## Luzp1 (Leucine zipper protein 1), Mus musculus

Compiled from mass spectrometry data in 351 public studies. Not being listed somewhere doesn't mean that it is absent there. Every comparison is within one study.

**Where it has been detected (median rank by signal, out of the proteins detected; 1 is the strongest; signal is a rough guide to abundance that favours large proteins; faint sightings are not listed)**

midbrain; rank 400 of 5100 (1 study)
glomeruli; rank 860 of 9700 (1 study)
femur; rank 700 of 6200 (1 study)
bone marrow inflammatory monocytes; rank 740 of 6700 (1 study)
pelvis; rank 750 of 6100 (1 study)
MH22a cells; rank 770 of 6300 (1 study)
forearm bone; rank 840 of 6400 (1 study)
ML-1 cells; rank 910 of 7000 (1 study)
liver sinusoidal endothelial cells; rank 900 of 6500 (1 study)
mesangial cells; rank 720 of 3500 (1 study)
B16-F10 cells; rank 1100 of 7400 (1 study)
colon epithelium (Mus musculus with Citrobacter rodentium); rank 1000 of 6300 (1 study)
glomerular endothelial cells; rank 810 of 4000 (1 study)
lung fibroblasts; rank 1100 of 7100 (1 study)
thalamus; rank 1200 of 8800 (1 study)
KP-1 cells; rank 800 of 3600 (1 study)
pericytes; rank 940 of 5000 (1 study)
colon epithelial cells; rank 1100 of 5800 (4 studies, 360 to 2200)
calvaria; rank 980 of 4600 (1 study)
E0771 cells; rank 1100 of 6000 (1 study)
pluripotent stem cells; rank 1400 of 7000 (1 study)
posterior presomitic mesoderm; rank 1500 of 7400 (1 study)
kidney glomerulus; rank 1600 of 8800 (1 study)
anterior presomitic mesoderm; rank 1600 of 7500 (1 study)
somites; rank 1600 of 7500 (1 study)
CLU177 cells; rank 1200 of 4100 (1 study)
podocytes; rank 1400 of 5500 (2 studies, 850 to 2000)
KPK cells; rank 1200 of 3700 (1 study)
glomerulus; rank 1500 of 6100 (3 studies, 1300 to 1600)
liver endothelial cells; rank 1400 of 4100 (1 study)
cerebral cortex; rank 1900 of 6500 (6 studies, 1100 to 2600)
Hepa 1-6 cells; rank 2100 of 7800 (1 study)
CGR8 cells; rank 1800 of 6000 (1 study)
CD8+ T cells; rank 2100 of 7700 (3 studies, 1200 to 4900)
head; rank 1800 of 5800 (1 study)
cardiac endothelial cells; rank 1100 of 2100 (1 study)
embryo head; rank 2100 of 7400 (1 study)
spinal cord; rank 1800 of 5300 (2 studies, 1300 to 2200)
embryonic fibroblasts; rank 2000 of 6400 (22 studies, middle half 1700 to 2600)
dentate gyrus; rank 1600 of 3800 (2 studies, 410 to 2700)
nucleus pulposus; rank 1700 of 4300 (1 study)
mammary tumor cells; rank 1300 of 2700 (1 study)
fibroblasts; rank 2100 of 6400 (2 studies, 1100 to 3000)
intestine; rank 2300 of 7600 (3 studies, 700 to 2900)
embryo; rank 2000 of 5700 (1 study)
neural stem cells; rank 2100 of 6200 (2 studies, 1700 to 2500)
NIH-3T3 cells; rank 2100 of 6200 (4 studies, 1100 to 3600)
iKras PDAC cells; rank 1900 of 5100 (1 study)
mIMCD-3 cells; rank 1900 of 5100 (2 studies, 1600 to 2300)
brain endothelial cells; rank 1900 of 4900 (4 studies, 1300 to 3300)
C2C12 cells; rank 2100 of 6100 (2 studies, 1700 to 2500)
tenocytes; rank 2200 of 6200 (1 study)
diaphragm; rank 2200 of 6100 (1 study)
prefrontal cortex; rank 2200 of 6200 (3 studies, 2100 to 3500)
MEF cells; rank 2000 of 5100 (1 study)
intestinal crypts; rank 1700 of 3800 (2 studies, 1200 to 2200)
hepatoma cells; rank 2600 of 8600 (1 study)
induced regulatory T cells; rank 1700 of 3800 (1 study)
cancer-associated fibroblasts; rank 2100 of 5500 (1 study)
ileum; rank 2300 of 6100 (1 study)
muscle stem cells; rank 2200 of 5900 (2 studies, 2000 to 2500)
distal colon; rank 2300 of 6000 (1 study)
proximal colon; rank 2300 of 5900 (1 study)
spinal cord neural stem cells; rank 2200 of 5400 (1 study)
MIN6 cells; rank 2700 of 8300 (1 study)
embryonic stem cells; rank 2200 of 5200 (21 studies, middle half 1800 to 2700)
pancreatic cancer organoids; rank 2200 of 5100 (1 study)
large intestine; rank 2600 of 7300 (1 study)
pancreatic cancer cells; rank 2600 of 7100 (1 study)
brown adipose tissue; rank 2300 of 5300 (6 studies, 1200 to 3400)
brain; rank 2400 of 5900 (28 studies, middle half 1600 to 3100)
thymus; rank 2800 of 8000 (1 study)
cecum; rank 2100 of 4200 (1 study)
cortical neurons; rank 3000 of 8600 (1 study)
hippocampus; rank 2300 of 5100 (24 studies, middle half 1800 to 3200)
jejunum; rank 2400 of 5400 (3 studies, 2300 to 3100)
cerebellum; rank 2500 of 6000 (7 studies, 1400 to 3700)
hepatocytes; rank 2500 of 5800 (2 studies, 1800 to 3200)
lung; rank 2700 of 6300 (15 studies, middle half 2100 to 3400)
B16 cells; rank 2500 of 5600 (1 study)
forebrain; rank 2900 of 7600 (1 study)
sciatic nerve; rank 2800 of 6700 (4 studies, 2600 to 3200)
kidney medullary cells; rank 2200 of 4200 (1 study)
hippocampal CA pyramidal cell layer; rank 2100 of 3800 (1 study)
small intestine; rank 2700 of 6000 (2 studies, 1800 to 3600)
circle of Willis; rank 2200 of 4000 (1 study)
cortical astrocytes; rank 2900 of 6500 (1 study)
quadriceps muscle; rank 2000 of 3100 (1 study)
primary myoblasts; rank 2800 of 6000 (1 study)
intestinal epithelial cells; rank 3100 of 7300 (1 study)
bEnd.3 cells; rank 2700 of 5300 (2 studies, 2100 to 3300)
striatum; rank 3000 of 6500 (5 studies, 540 to 3200)
MutuDC cells; rank 3000 of 6400 (1 study)
bone marrow-derived macrophages; rank 3200 of 7100 (4 studies, 1200 to 4600)
mast cells; rank 3100 of 6600 (1 study)
lung tumor; rank 2800 of 5500 (1 study)
skin fibroblasts; rank 2800 of 5400 (1 study)
dorsal root ganglion; rank 3400 of 7900 (3 studies, 2300 to 3600)
stomach; rank 3500 of 7700 (3 studies, 3400 to 3800)
C2C12 myotubes; rank 2900 of 5300 (2 studies, 2400 to 3400)
subcutaneous adipose tissue; rank 3700 of 8700 (1 study)
pancreas; rank 3500 of 7400 (2 studies, 3400 to 3600)
lung adenocarcinoma cells; rank 3100 of 5500 (1 study)
colon (Mus musculus with Citrobacter rodentium); rank 2900 of 4700 (1 study)
olfactory bulb; rank 3000 of 5200 (2 studies, 2200 to 3800)
small intestine epithelium; rank 2700 of 4200 (2 studies, 2000 to 3400)
aorta; rank 2800 of 4600 (2 studies, 2800 to 2900)
NCU10K cells; rank 2500 of 3600 (1 study)
calvarial osteoblasts; rank 2900 of 4800 (1 study)
colon; rank 3800 of 8200 (4 studies, 2400 to 4300)
blastocyst; rank 2800 of 4400 (3 studies, 1200 to 3400)
intestinal organoids; rank 3100 of 5300 (2 studies, 2600 to 3600)
left ventricle; rank 3000 of 4900 (1 study)
corpus callosum; rank 3000 of 5100 (2 studies, 2700 to 3400)
LM3 cells; rank 3200 of 5800 (1 study)
epididymal white adipose tissue; rank 3200 of 5500 (2 studies, 2600 to 3700)
frontal cortex; rank 3200 of 5400 (2 studies, 3000 to 3400)
late 2-cell embryo; rank 3100 of 5200 (2 studies, 3000 to 3300)
immortalized bone marrow-derived macrophages; rank 3000 of 4800 (2 studies, 2900 to 3100)
cultured microglia; rank 3700 of 7000 (1 study)
visceral adipose tissue; rank 4100 of 8700 (1 study)
heart; rank 3000 of 4600 (8 studies, middle half 2400 to 3400)
cardiac outflow tract; rank 3500 of 6200 (1 study)
thoracic aorta; rank 3900 of 7900 (1 study)
T cells; rank 3800 of 7400 (1 study)
liver; rank 3500 of 6400 (25 studies, middle half 2200 to 4400)
immortalized macrophages; rank 3100 of 4900 (1 study)
RAW264.7 cells; rank 3200 of 5300 (3 studies, 3000 to 3700)
small cell lung cancer cells; rank 3400 of 5700 (1 study)
gastruloids; rank 3200 of 5000 (1 study)
adipose tissue; rank 3700 of 6500 (1 study)
neocortex; rank 3300 of 5100 (1 study)
heart left ventricle; rank 3300 of 5100 (2 studies, 3000 to 3600)
kidney; rank 3600 of 6000 (13 studies, middle half 3200 to 3900)
right ventricle; rank 3300 of 5100 (1 study)
gonadal white adipocytes; rank 4100 of 7600 (1 study)
pancreatic epithelial cells; rank 3400 of 5400 (1 study)
spermatogonia; rank 3600 of 5900 (2 studies, 2600 to 4600)
late 1-cell embryo; rank 3400 of 5200 (2 studies)
hypothalamus; rank 3800 of 6700 (4 studies, 3400 to 4100)
NSC-34 cells; rank 3700 of 6300 (1 study)
LLC cells; rank 3500 of 5500 (1 study)
cortical GFP-negative cells; rank 3200 of 4700 (1 study)
kidney tubules; rank 3600 of 5600 (1 study)
blood progenitor cells; rank 4400 of 8300 (1 study)
Neuro-2a cells; rank 4200 of 7200 (2 studies, 3700 to 4600)
paw skin; rank 4200 of 6900 (2 studies)
gonadal adipose tissue; rank 4000 of 6400 (1 study)
pancreatic islets; rank 4600 of 8500 (2 studies, 4100 to 5100)
ovary; rank 4500 of 7900 (1 study)
hippocampal neurons; rank 4300 of 7300 (2 studies, 4100 to 4600)
left atrium; rank 3700 of 5500 (1 study)
J774A.1 cells; rank 4000 of 5900 (1 study)
Th17 cells; rank 4000 of 6000 (1 study)
N9 microglia; rank 4100 of 6300 (1 study)
peritoneal macrophages; rank 4300 of 6800 (1 study)
neuroblastoma tumor; rank 5000 of 8200 (2 studies, 3600 to 6400)
IMG microglial cells; rank 5000 of 8300 (1 study)
lymph node T cells; rank 4600 of 7000 (1 study)
subcutaneous white adipose tissue; rank 4700 of 7100 (2 studies, 3800 to 5600)
spinal cord macrophages; rank 5200 of 8400 (1 study)
spleen; rank 4700 of 7000 (4 studies, 2500 to 5100)
BV-2 cells; rank 4800 of 7100 (2 studies, 4100 to 5500)
Th2 cells; rank 4900 of 7200 (1 study)
microglia; rank 5300 of 7700 (2 studies, 4000 to 6700)
primary neurons; rank 6400 of 9200 (1 study)

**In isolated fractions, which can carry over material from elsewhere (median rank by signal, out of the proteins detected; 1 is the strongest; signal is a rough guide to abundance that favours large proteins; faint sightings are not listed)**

RAW264.7 cells, phagosomes; rank 300 of 2800 (1 study)
iKras PDAC cells, RNA-bound proteins (OOPS interface); rank 320 of 2200 (1 study)
iKras PDAC cells, OOPS organic phase; rank 540 of 2600 (1 study)
embryonic stem cells, mitotic chromosomes; rank 640 of 3100 (1 study)
C2C12 cells, nucleus; rank 950 of 5800 (1 study)
spinal cord, insoluble fraction; rank 840 of 3800 (1 study)
pluripotent stem cells, chromatin; rank 1100 of 5600 (1 study)
cerebral cortex, synaptoneurosomes; rank 1500 of 8600 (1 study)
epiblast stem cells, chromatin; rank 1200 of 4000 (1 study)
C2C12 cells, cytoplasm; rank 1900 of 6900 (1 study)
embryonic stem cells, nucleus; rank 1900 of 6700 (1 study)
brain microvessels, microvascular fragments; rank 2300 of 9100 (1 study)

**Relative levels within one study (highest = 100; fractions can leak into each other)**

mesangial cells 100, glomerular endothelial cells 82, podocytes 10
brain 100, kidney 69, liver 52
cultured microglia 100, BV-2 cells 25, microglia 2
brain 100, kidney 68, liver 50
small intestine 100, large intestine 70, brain 62, lung 52, down to bone marrow 19
dorsal spinal cord 100, sciatic nerve 52, dorsal root ganglion 47, paw skin 32

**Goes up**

splenic CD23+ B cells from mice, purified and stimulated in vitro; TLR9 ligand added vs none, in wild-type B cells stimulated with anti-IgM and anti-CD40: 1.5x (n=4)
brain of C57BL/6J mice; 4 weeks vs 1 week of age: 2.7x (n=9)
CD8+ T cells from wild-type mice; CD3/CD28 stimulation for 48 h vs not stimulated, Foxk1 knockout: 2.2x (n=4)
decellularized extracellular matrix of colon from mice; DSS colitis day 80 vs healthy: 2.2x (n=5)
EpCAM+ colonic epithelial cells sorted from distal colon of C57BL/6 mice; C. rodentium-attached vs non-attached cells, wild-type infection at 6 dpi: 1.5x (n=3)
mouse E14Tg2a embryonic stem cells; serum/LIF steady state vs 2iL ground state: 2x (n=3)
mouse E14Tg2a embryonic stem cells; 2iL to serum/LIF for 1 day vs 2iL: 1.7x (n=3)
frontal cortex of wild-type mice; 18 months vs 10 weeks of age: 1.9x (n=4)
inguinal white adipose tissue of adult male C57BL/6J mice; high-fat diet-induced obesity vs chow-fed control: 2x (n=5)
livers of adult female mice after 24 h fasting; hepatocyte Tsc1 knockout with RagA GTP vs wild type: 1.6x (n=4)
cytoplasmic fraction of livers from 3-month-old C57BL/6 mice; hepatocyte-specific Atg7 knockout vs control: 3.3x
sorted male germ cells from mouse testis; round spermatids vs late diplotene spermatocytes: quantified only in Round spermatids (n=3)
sorted male germ cells from mouse testis; zygotene vs leptotene spermatocytes: 1.6x (n=3)
subcutaneous white adipose tissue of male C57BL/6J mice; cold (5 °C) vs thermoneutral (30 °C), 3 weeks: 1.6x (n=5)

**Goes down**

secreted proteins in concentrated culture supernatant of mouse 9091 pancreatic cancer cells; trametinib plus nintedanib (3 days) vs untreated: 1.6x (n=3)
EpCAM+ colonic epithelial cells sorted from distal colon of C57BL/6 mice; wild-type C. rodentium-attached cells (6 dpi) vs uninfected: 1.5x (n=3)
EpCAM+ colonic epithelial cells sorted from distal colon of C57BL/6 mice; CRM12 C. rodentium-attached cells (6 dpi) vs uninfected: 1.6x (n=3)
corpus callosum of mice; lysolecithin lesion at 14 dpi vs no injection: 1.6x (n=5)
mouse embryonic fibroblasts and early iPSC colonies during reprogramming with Yamanaka factors; day 3 vs day 0 of reprogramming, wild-type: 1.5x (n=3)
mouse embryonic fibroblasts and early iPSC colonies during reprogramming with Yamanaka factors; day 3 vs day 0 of reprogramming, CYLD-deficient: 1.7x (n=3)
immortalized mouse embryonic fibroblasts; Lonp1 siRNA knockdown (48 h) vs non-targeting siRNA: 2.5x (n=3)
immortalized mouse embryonic fibroblasts; Clpp knockout plus Lonp1 knockdown vs control: 2.2x (n=3)
immortalized mouse embryonic fibroblasts; Lonp1 siRNA knockdown vs non-targeting siRNA, both in Clpp knockout cells: 3.3x (n=3)
mouse embryonic stem cell-derived gastruloids; 48 h vs 0 h: 1.8x (n=3)
mouse embryonic stem cell-derived gastruloids; 72 h vs 0 h: 1.6x (n=3)
RNA-crosslinked protein interface fraction (OOPS) of mouse iKras pancreatic ductal adenocarcinoma cells; Kras G12D induction (doxycycline 24 h) vs uninduced: 1.9x (n=6)
oocyte-like cells (mini-oocytes) induced in culture from mouse embryonic stem cells vs fully grown oocytes collected from ovaries of mice; 4F mini-oocytes (day 21) vs in vivo fully grown oocytes: 1.6x (n=3)
primary hepatocytes isolated from liver of adult male C57BL/6NTac mice and 2D-cultured vs liver of adult male C57BL/6NTac mice; 24 h 2D culture of primary hepatocytes vs whole liver: 2.1x (n=8)
phagosomes isolated from RAW264.7 mouse macrophages; IFN-γ activation vs resting: 3.4x (n=3)
sorted male germ cells from mouse testis; early pachytene vs zygotene spermatocytes: 1.7x (n=3)

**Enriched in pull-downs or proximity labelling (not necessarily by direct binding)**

brain tissue of wild-type and R6/2 Huntington's disease model mice, co-immunoprecipitation; anti-RBM5 rabbit antibody pull-down vs no-antibody control, wild type: quantified only in WT RBM5 rabbit Ab (n=4)
streptavidin pull-downs from brainstem of adult mice; TH-Cre;Rosa26-TurboID biotinylated-protein pull-down vs wild-type without TurboID: quantified only in TurboID mice (n=3)
pull-downs with recombinant human FLNc domains from lysates of differentiated mouse C2 myotubes; FLNc d18-21 pull-down vs FLNc d1-3 pull-down: 120x (n=5)
streptavidin pull-downs of biotinylated proteins from cultured mouse embryonic cortical neurons; Myc-BirA*-TRIM9 deltaRING pull-down vs Myc-BirA* alone: 17x (n=2)
streptavidin pull-downs of biotinylated proteins from cultured mouse embryonic cortical neurons; Myc-BirA*-TRIM67 deltaRING pull-down vs Myc-BirA* alone: 4x (n=2)
anti-V5 immunoprecipitates from mouse embryonic fibroblasts expressing V5-tagged ETV1; V5-ETV1 anti-V5 pull-down vs V5 peptide-competed control: 3x (n=2)
anti-FLAG pull-downs from Eif4a2-knockout mouse embryonic stem cells; FLAG-Eif4a2 isoform 1 pull-down vs empty FLAG vector: 2.6x (n=3)
anti-FLAG pull-downs from Eif4a2-knockout mouse embryonic stem cells; FLAG-Eif4a2 PTC pull-down vs empty FLAG vector: 2.2x (n=3)
anti-ARID1A pull-downs from mouse embryonic stem cells vs anti-rabbit IgG pull-downs from mouse embryonic stem cells; anti-ARID1A pull-down vs rabbit IgG control: 51x (n=3)
streptavidin pull-downs of biotinylated proteins from mouse im-PSC-C2 pancreatic fibroblasts; BirA*-PDLIM5 proximity labelling vs BirA* control: 3.8x (n=3)
streptavidin pull-downs of biotinylated proteins from mouse im-PSC-C2 pancreatic fibroblasts; BirA*-palladin proximity labelling vs BirA* control: 9.7x (n=3)
streptavidin pull-downs of biotinylated proteins from mouse im-PSC-C2 pancreatic fibroblasts; BirA*-ponsin proximity labelling vs BirA* alone: 4.8x (n=3)
chromatin immunoprecipitates from formaldehyde-crosslinked lung of C57BL/6N mice; HOXA5 pull-down vs IgG control: quantified only in HOXA5 (n=4)
streptavidin pull-downs from somatosensory cortex of Tlx3-Cre mice (layer 5 IT neurons); PSD-targeted TurboID vs no TurboID: quantified only in Tlx3 PSD (n=2)
streptavidin pull-downs from somatosensory cortex of Sim1-Cre mice (layer 5 PT neurons); PSD-targeted TurboID vs no TurboID: quantified only in Sim1 PSD (n=2)

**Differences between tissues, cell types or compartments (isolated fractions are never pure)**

Mus musculus; isolated brain endothelial cells vs full brain tissue: 1.7x higher (n=4)
Mus musculus synaptic membranes; cerebellum vs hippocampus, males: 2.4x lower (n=4)
Mus musculus; distal vs proximal colon epithelium: 5.9x lower (n=4)
Mus musculus; dorsal spinal cord vs dorsal root ganglia: 2.2x higher (n=6)
Mus musculus; kidney vs brain: 1.5x lower (n=2)
Mus musculus nuclear extract; kidney vs liver, ZT4: 1.7x higher (n=3)
Mus musculus nuclear extract; kidney vs liver, ZT7: 1.8x higher (n=3)
heart tissue of mice; left atrium vs left ventricle: 1.7x lower (n=3)
Mus musculus; liver vs brain: 1.9x lower (n=2)
Mus musculus; liver vs brain: 2x lower (n=2)
Mus musculus nuclear extract; lung vs liver, ZT10: 2.9x higher (n=3)
mouse neural stem cells; nucleus vs cytosol: 1.6x lower (n=4)
Mus musculus; podocytes vs endothelial cells: 5.5x lower (n=5)

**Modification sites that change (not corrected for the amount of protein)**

S261 phosphorylation (Q8R4U7): mouse 3T3-L1 adipocytes differentiated in culture; insulin (100 nM, 10 min) vs no insulin, in dexamethasone-treated cells: 1.9x lower (n=4)
S261 phosphorylation (Q8R4U7): mouse 3T3-L1 adipocytes differentiated in culture; insulin (100 nM, 10 min) vs no insulin, in MPQ-treated cells: 1.6x lower (n=4)
S261 phosphorylation (Q8R4U7): Erk1-knockout, Erk2-null mouse embryonic stem cells expressing analogue-sensitive Erk2 Q103A and inducible cRAF-ErT2; 4OHT induction of cRAF-ErT2 (2 h) vs non-induced, both with DMSO: 2.4x higher (n=3)
S261 phosphorylation (Q8R4U7): Erk1-knockout, Erk2-null mouse embryonic stem cells expressing analogue-sensitive Erk2 Q103A and inducible cRAF-ErT2; 1-NM-PP1 vs DMSO pretreatment, both with 4OHT induction: 1.9x lower (n=3)
S261 phosphorylation (Q8R4U7): hippocampus of 4-week-old mice; TrkC D240A;D242A knock-in vs wild type: 1.5x higher (n=4)
S261 phosphorylation (Q8R4U7): quiescent primary lung fibroblasts from mice, grown to confluence in culture; 450 mOsm/l medium vs 350 mOsm/l control, both at 37 °C: 1.4x higher (n=2)
S261 phosphorylation (Q8R4U7): quiescent primary lung fibroblasts from mice, grown to confluence in culture; 32 °C vs 37 °C, both in 350 mOsm/l medium: 1.4x higher (n=2)
S395 phosphorylation (Q8R4U7): mouse 3T3-L1 adipocytes differentiated in culture; chronic insulin vs untreated, both insulin-stimulated: 2x higher (n=4)
S395 phosphorylation (Q8R4U7): mouse NMuMG mammary epithelial cells stably expressing the indicated construct; Fgfr2 lacking exon 18 overexpression vs GFP: 1.8x lower (n=4)
S395 phosphorylation (Q8R4U7): mouse NMuMG mammary epithelial cells stably expressing the indicated construct; Fgfr2 lacking exon 18 vs full-length Fgfr2: 1.7x lower (n=4)
S395 phosphorylation (Q8R4U7): mouse NMuMG mammary epithelial cells stably expressing the indicated construct; Fgfr2 lacking exon 18 fused to Bicc1 vs full-length Fgfr2 fused to Bicc1: 2x lower (n=3)
S411 phosphorylation (Q8R4U7): cortex of 4-6 week-old mice; TrkC D240A;D242A knock-in vs wild type: 1.5x lower (n=4)
S411+S416 phosphorylation (Q8R4U7): cortex of 4-6 week-old mice; TrkC D240A;D242A knock-in vs wild type: 1.4x higher (n=4)
S411+S416 phosphorylation (Q8R4U7): hippocampus of 4-week-old mice; TrkC D240A;D242A knock-in vs wild type: 1.4x higher (n=4)
S424 phosphorylation (Q8R4U7): cultured hippocampal neurons from mouse embryos (DIV21); high KCl (56 mM, 5 min) vs low KCl (5.6 mM, 5 min): 1.7x lower (n=4)
S515 phosphorylation (Q8R4U7): hippocampus of adult male C57BL/6N mice; pilocarpine-induced status epilepticus vs mock treatment, both 4 h after, diazepam given to both: 1.4x lower (n=4)
S612 phosphorylation (Q8R4U7): cortex of 4-6 week-old mice; TrkC D240A;D242A knock-in vs wild type: 1.5x higher (n=4)
S612 phosphorylation (Q8R4U7): mouse NIH3T3 cell clones stably expressing human Erk1; BVD-523 vs no inhibitor, Erk1 R84S, day 3: 3.2x lower (n=3)
S612+S621 phosphorylation (Q8R4U7): cortex of 4-6 week-old mice; TrkC D240A;D242A knock-in vs wild type: 1.4x higher (n=4)
S660 phosphorylation (Q8R4U7): mouse 3T3-L1 adipocytes differentiated in culture; chronic insulin vs untreated, both insulin-stimulated: 2x higher (n=4)
S660 phosphorylation (Q8R4U7): quiescent primary lung fibroblasts from mice, grown to confluence in culture; 32 °C vs 37 °C, both in 350 mOsm/l medium: 1.6x higher (n=2)
S660 phosphorylation (Q8R4U7): mouse NMuMG mammary epithelial cells stably expressing the indicated construct; Fgfr2 lacking exon 18 overexpression vs GFP: 1.8x lower (n=4)
S668 phosphorylation (Q8R4U7): quiescent primary lung fibroblasts from mice, grown to confluence in culture; 32 °C vs 37 °C, both in 350 mOsm/l medium: 1.6x higher (n=2)
S746 phosphorylation (Q8R4U7): mouse NIH3T3 cell clones stably expressing human Erk1; day 3 vs day 1 after plating, Erk1 R84H: 5.1x lower (n=3)
S746 phosphorylation (Q8R4U7): mouse NIH3T3 cell clones stably expressing human Erk1; BVD-523 vs no inhibitor, Erk1 R84S, day 3: 3.1x lower (n=3)
S746 phosphorylation (Q8R4U7): mouse NMuMG mammary epithelial cells stably expressing the indicated construct; Fgfr2 lacking exon 18 overexpression vs GFP: 1.9x lower (n=4)
S746 phosphorylation (Q8R4U7): mouse NMuMG mammary epithelial cells stably expressing the indicated construct; Fgfr2 lacking exon 18 vs full-length Fgfr2: 1.8x lower (n=4)
S773 phosphorylation (Q8R4U7): cortex of 4-6 week-old mice; TrkC D240A;D242A knock-in vs wild type: 1.3x higher (n=4)
S823 phosphorylation (Q8R4U7): mouse 3T3-L1 adipocytes differentiated in culture; insulin (100 nM, 10 min) vs no insulin, in dexamethasone-treated cells: 4.1x higher (n=4)
S823 phosphorylation (Q8R4U7): mouse 3T3-L1 adipocytes differentiated in culture; insulin (100 nM, 10 min) vs no insulin, in MPQ-treated cells: 8.2x higher (n=4)
S840 phosphorylation (Q8R4U7): ULK1/ULK2 double knockout mouse embryonic fibroblasts; HBSS starvation (1 h) vs fed DMEM, in ULK1-re-expressing cells: 2.5x lower (n=5)
S887 phosphorylation (Q8R4U7): cortex of 4-6 week-old mice; TrkC D240A;D242A knock-in vs wild type: 1.3x higher (n=4)
S887 phosphorylation (Q8R4U7): hippocampus of adult male C57BL/6N mice; pilocarpine-induced status epilepticus vs mock treatment, both 4 h after, diazepam given to both: 1.6x lower (n=4)
S906 phosphorylation (Q8R4U7): cortex of 4-6 week-old mice; TrkC D240A;D242A knock-in vs wild type: 1.6x lower (n=4)
S982 phosphorylation (Q8R4U7): Erk1-knockout, Erk2-null mouse embryonic stem cells expressing analogue-sensitive Erk2 Q103A and inducible cRAF-ErT2; 4OHT induction of cRAF-ErT2 (2 h) vs non-induced, both with DMSO: 1.3x higher (n=3)
S982 phosphorylation (Q8R4U7): cultured hippocampal neurons from mouse embryos (DIV21); high KCl (56 mM, 5 min) vs low KCl (5.6 mM, 5 min): 1.8x lower (n=4)
T680 phosphorylation (Q8R4U7): mouse NMuMG mammary epithelial cells stably expressing the indicated construct; Fgfr2 lacking exon 18 overexpression vs GFP: 2.6x lower (n=4)
T680 phosphorylation (Q8R4U7): mouse NMuMG mammary epithelial cells stably expressing the indicated construct; Fgfr2 lacking exon 18 vs full-length Fgfr2: 2x lower (n=4)
Y264 phosphotyrosine (Q8R4U7): mouse NMuMG mammary epithelial cells stably expressing the indicated construct; Fgfr2 lacking exon 18 vs full-length Fgfr2: 2x lower (n=3)